# Jacalin-related lectin 16 (JAL16) in Arabidopsis thaliana

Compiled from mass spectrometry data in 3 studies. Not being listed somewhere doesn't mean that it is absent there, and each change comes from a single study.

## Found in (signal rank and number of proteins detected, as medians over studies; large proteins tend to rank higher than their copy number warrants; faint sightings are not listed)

- root | #1100 of 7100 (2 studies, 120 to 2100)

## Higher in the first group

- nitrogen starvation vs control with nitrogen, in Arabidopsis thaliana Col-0 plants: quantified only in nitrogen starvation (n=4)
- nitrogen starvation vs control with nitrogen, in atg5 knockout, in Arabidopsis thaliana plants: 21x (n=4)
- nitrogen starvation vs control with nitrogen, in atg7 knockout, in Arabidopsis thaliana plants: 17x (n=4)